**Caenorhabditis elegans col-71 Cuticle collagen 71 [Q9N4U2]**

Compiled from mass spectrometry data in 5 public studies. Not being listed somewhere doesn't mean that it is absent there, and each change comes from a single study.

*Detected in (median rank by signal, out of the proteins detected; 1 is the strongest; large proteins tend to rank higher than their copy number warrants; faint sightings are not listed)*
• L4 larva | #1300 of 6000 (1 study)
• young adult | #1500 of 5200 (2 studies, 1200 to 1800)

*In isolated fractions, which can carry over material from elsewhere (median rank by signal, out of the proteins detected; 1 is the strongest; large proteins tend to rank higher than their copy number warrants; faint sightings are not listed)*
• L4 larva, mitochondria | #480 of 5900 (1 study)

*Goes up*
• tif-1A RNAi vs control RNAi at adult day 12 [whole adult Caenorhabditis elegans worms fed E. coli HT115]: quantified only in tif-1A day 12 (n=5)
• vhl-1(ok161) mutant vs wild type [young adult Caenorhabditis elegans worms]: quantified only in vhl-1 mutant (n=3)

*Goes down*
• adult day 12 vs adult day 2, both control RNAi [whole adult Caenorhabditis elegans worms fed E. coli HT115]: quantified only in control day 2 (n=5)
• cisplatin (300 ug/ml, 6 h) vs untreated [1-day-old adult Caenorhabditis elegans wild-type worms]: 3.3x (n=4)
• cisplatin (300 ug/ml, 6 h) vs untreated, in sek-1 mutants [1-day-old adult Caenorhabditis elegans sek-1 mutant worms]: 4.3x (n=4)